MARCKS, Myristoylated alanine-rich C-kinase substrate, Bos taurus [P12624]

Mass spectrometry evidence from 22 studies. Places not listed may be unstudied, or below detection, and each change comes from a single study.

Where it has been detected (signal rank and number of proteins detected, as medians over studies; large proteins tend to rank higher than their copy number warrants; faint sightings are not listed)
• arcuate nucleus	rank 120 of 4300 (1 study)
• testis	rank 130 of 4400 (1 study)
• cumulus cells	rank 190 of 2100 (1 study)
• soft palate epithelial cells (Bos taurus with Foot-and-mouth disease virus)	rank 310 of 2400 (1 study)
• anterior pituitary	rank 590 of 3800 (1 study)
• cerebral cortex	rank 340 of 1200 (1 study)
• milk (Bos mutus with Bos taurus)	rank 210 of 410 (1 study)
• milk	rank 240 of 410 (1 study)
• vitreous humor	rank 440 of 1200 (1 study)
• milk somatic cells	rank 520 of 1500 (1 study)
• myoblasts	rank 1200 of 4800 (1 study)
• blastocyst	rank 1100 of 2200 (2 studies, 900 to 1200)
• rumen epithelium	rank 1400 of 3000 (1 study)
• kidney	rank 2300 of 5200 (1 study)
• granulosa cells	rank 2400 of 4100 (1 study)

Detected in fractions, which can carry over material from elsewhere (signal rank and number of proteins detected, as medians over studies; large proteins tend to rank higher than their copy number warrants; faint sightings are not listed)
• rod outer segments, membranes	rank 140 of 2900 (1 study)
• milk, extracellular vesicles	rank 110 of 500 (1 study)
• heart, mitochondria	rank 520 of 3500 (1 study)

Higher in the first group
• TNFα/IL-6/sIL-6R cytokines vs untreated, in culture medium of knee articular cartilage explants from 1-2-week-old calves: 12× (n=3)
• injury plus cytokines vs untreated, in culture medium of knee articular cartilage explants from 1-2-week-old calves: 5.5× (n=3)
• blastocyst vs 8-12 cell stage, in pools of 4 in vivo-developed embryos from Holstein donor cows: quantified only in blastocyst (n=4)

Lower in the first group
• dexamethasone vs none, both with cytokines, in culture medium of knee articular cartilage explants from 1-2-week-old calves: 4.6× (n=3)
• pregnancy month 1-2 vs estrous cycle day 8-12, in corpus luteum of German Fleckvieh dairy cows: 1.5× (n=8)
• heat inactivation after EV depletion vs no heat inactivation, in small extracellular vesicles isolated by ultracentrifugation from foetal bovine serum: 3.1× (n=3)
• heat inactivation after EV depletion vs heat inactivation before EV depletion, in small extracellular vesicles isolated by ultracentrifugation from foetal bovine serum: 4.3× (n=3)